Title: Interaction partners of C-terminally FLAG-HA-tagged FAM98B in human HEK293 Flp-In T-REx cells

FAM98B is one of three human FAM98 paralogs found in the tRNA ligase complex. That complex contains the RNA ligase RTCB, the helicase DDX1, RTRAF and the vertebrate-specific subunit Ashwin (C2orf49). FAM98B tagged at its C-terminus with FLAG-HA was expressed after doxycycline induction and isolated on anti-FLAG beads. Pull-downs from parental cells without a construct serve as the background control.

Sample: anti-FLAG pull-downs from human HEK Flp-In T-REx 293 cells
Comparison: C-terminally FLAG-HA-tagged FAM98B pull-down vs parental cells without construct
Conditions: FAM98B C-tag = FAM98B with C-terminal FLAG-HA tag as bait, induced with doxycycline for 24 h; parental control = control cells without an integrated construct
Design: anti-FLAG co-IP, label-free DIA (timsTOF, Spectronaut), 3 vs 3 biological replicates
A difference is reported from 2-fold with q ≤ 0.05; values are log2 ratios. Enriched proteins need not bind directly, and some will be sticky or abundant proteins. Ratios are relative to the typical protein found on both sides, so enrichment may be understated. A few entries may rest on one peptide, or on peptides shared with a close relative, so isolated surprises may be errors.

Of 8896 proteins compared, 16 were enriched.

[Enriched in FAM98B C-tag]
gene name,log2 ratio,same direction in
C2orf49,+6.6,3/3
FAM98B,+5.8,3/3
DDX1,+4.4,3/3
RTRAF,+4.4,3/3
RTCB,+4.3,3/3
KDM7A,+1.4,2/2
HEMK2,+1.4,2/2
PHYHD1,+1.3,3/3
PRXL2A,+1.3,3/3
PRMT1,+1.2,3/3
ALDH1L2,+1.2,3/3
ERC1,+1.1,3/3
UBE2L6,+1.1,3/3
NDRG2,+1.0,3/3
SYT1,+1.0,3/3
CTSZ,+1.0,3/3

Ashwin is enriched about 94-fold, ahead of the bait itself, and DDX1, RTRAF and RTCB each rise about 20-fold. Together these make up the FAM98B-bound form of the tRNA ligase complex. Beyond this core, enrichments drop to around 2- to 3-fold and are less reliable.